**Felis catus ASAH1, Acid ceramidase**

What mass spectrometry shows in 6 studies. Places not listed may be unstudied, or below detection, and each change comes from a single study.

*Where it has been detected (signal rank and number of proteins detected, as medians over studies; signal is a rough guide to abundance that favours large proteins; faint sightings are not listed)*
- oocytes: no. 82 of 3200 (1 study)
- urine: no. 71 of 200 (1 study)
- renal medulla: no. 630 of 2400 (1 study)
- connective tissue: no. 570 of 1800 (1 study)
- renal cortex: no. 780 of 2600 (1 study)
- brain: no. 600 of 1300 (1 study)

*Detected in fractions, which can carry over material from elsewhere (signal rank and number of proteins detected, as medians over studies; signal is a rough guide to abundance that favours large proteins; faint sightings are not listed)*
- kidney, amyloid fibril extract: no. 73 of 390 (1 study)